**Cys1 (Cystin-1), Mus musculus**

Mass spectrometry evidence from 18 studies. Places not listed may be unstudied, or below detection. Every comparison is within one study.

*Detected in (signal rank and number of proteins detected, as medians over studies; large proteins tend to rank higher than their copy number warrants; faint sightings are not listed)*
* dentate gyrus	rank 1800 of 4700 (1 study)
* kidney tubules	rank 2800 of 6600 (1 study)
* aorta	rank 2700 of 4800 (1 study)
* glomerulus	rank 3600 of 7400 (2 studies, 2300 to 4900)
* lung	rank 4000 of 6300 (4 studies, 860 to 4800)
* liver	rank 5600 of 8600 (2 studies, 4300 to 6900)
* kidney	rank 5400 of 7900 (3 studies, 4000 to 6100)
* brain	rank 6700 of 11000 (1 study)

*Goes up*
* oxaliplatin (50 uM, 48 h) vs vehicle [cultured dorsal root ganglion explants of adult wild-type mice]: 1.6× (n=4)

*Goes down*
* liver-specific Uox knockout vs control [kidney of mice with hepatocyte-specific Uox deletion and control mice]: 1.9× (n=6)
* 24 h 2D culture of primary hepatocytes vs whole liver [primary hepatocytes isolated from liver of adult male C57BL/6NTac mice and 2D-cultured vs liver of adult male C57BL/6NTac mice]: quantified only in Liver (n=8)
* high-fat diet in low responders vs control diet [visceral white adipose tissue of adult male C57BL/6 mice]: 3.5× (n=6)

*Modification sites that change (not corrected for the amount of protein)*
* S95 phosphorylation (Q8R4T1): HBSS starvation (1 h) vs fed DMEM, in ULK1-re-expressing cells [ULK1/ULK2 double knockout mouse embryonic fibroblasts]: 2.5× lower (n=5)
* S95 phosphorylation (Q8R4T1): 32 °C vs 37 °C, both in 350 mOsm/l medium [quiescent primary lung fibroblasts from mice, grown to confluence in culture]: 1.5× lower (n=2)
* T23 phosphorylation (Q8R4T1): 450 mOsm/l medium vs 350 mOsm/l control, both at 37 °C [quiescent primary lung fibroblasts from mice, grown to confluence in culture]: 1.6× higher (n=2)
* T23 phosphorylation (Q8R4T1): 32 °C vs 37 °C, both in 350 mOsm/l medium [quiescent primary lung fibroblasts from mice, grown to confluence in culture]: 1.7× lower (n=2)
* T55 phosphorylation (Q8R4T1): 32 °C vs 37 °C, both in 350 mOsm/l medium [quiescent primary lung fibroblasts from mice, grown to confluence in culture]: 1.7× lower (n=2)